**phospholipase A2 (PLA2G6), Sus scrofa [A0A286ZWY3]**

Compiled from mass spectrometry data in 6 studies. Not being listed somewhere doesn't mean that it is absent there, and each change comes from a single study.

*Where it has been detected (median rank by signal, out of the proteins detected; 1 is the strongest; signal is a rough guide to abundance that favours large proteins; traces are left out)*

sperm: rank 760 of 1500 (2 studies, 600 to 910)
sperm: rank 830 of 1700 (1 study)
caudate nucleus: rank 3100 of 5100 (1 study)
granulosa cells: rank 2900 of 4300 (1 study)
pancreatic ductal organoids: rank 5800 of 8300 (1 study)